## Rattus norvegicus Ammecr1l – AMMECR1 like

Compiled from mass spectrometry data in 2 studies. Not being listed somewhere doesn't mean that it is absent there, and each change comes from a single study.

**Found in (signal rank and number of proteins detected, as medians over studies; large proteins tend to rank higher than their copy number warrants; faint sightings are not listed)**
  INS-1E cells: #3200 of 6300 (2 studies, 1600 to 4800)

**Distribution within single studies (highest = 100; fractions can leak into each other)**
  fractions of INS-1E cells: cytoplasm 100, whole 60, membranes 53, nucleus 38

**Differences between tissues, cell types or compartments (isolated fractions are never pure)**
  nucleus vs total lysate [Rattus norvegicus INS-1E cells]: 1.6x lower (n=3)